**Glutathione S-transferase 3, mitochondrial (mgst3b) in Danio rerio**

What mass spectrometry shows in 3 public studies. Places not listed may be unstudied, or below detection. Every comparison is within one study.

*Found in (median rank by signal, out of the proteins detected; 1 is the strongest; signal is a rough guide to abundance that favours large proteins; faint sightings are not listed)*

  PAC2 cells: #1200 of 6400 (1 study)
  endothelial cells: #700 of 2000 (1 study)

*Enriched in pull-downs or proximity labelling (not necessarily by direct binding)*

  BONCAT (DBCO-agarose click) pull-downs from whole zebrafish larvae; AHA-labeled (4 mM, 48 h) vs unlabeled control: 4.1× (n=3)